eef1db (Elongation factor-1, delta, b), Danio rerio

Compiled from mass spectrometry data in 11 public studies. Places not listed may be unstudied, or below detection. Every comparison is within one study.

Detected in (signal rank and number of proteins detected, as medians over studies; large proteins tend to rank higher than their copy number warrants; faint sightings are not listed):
- larval trunk	no. 390 of 5700 (1 study)
- endothelial cells	no. 350 of 2000 (1 study)
- eye	no. 420 of 2700 (1 study)
- PAC2 cells	no. 680 of 6400 (1 study)
- sperm	no. 710 of 4700 (1 study)
- larva	no. 550 of 1300 (1 study)
- testis	no. 510 of 1100 (1 study)
- embryo	no. 1100 of 3800 (3 studies, 460 to 1100)
- atrium	no. 1300 of 5300 (1 study)
- ventricle	no. 1400 of 5000 (1 study)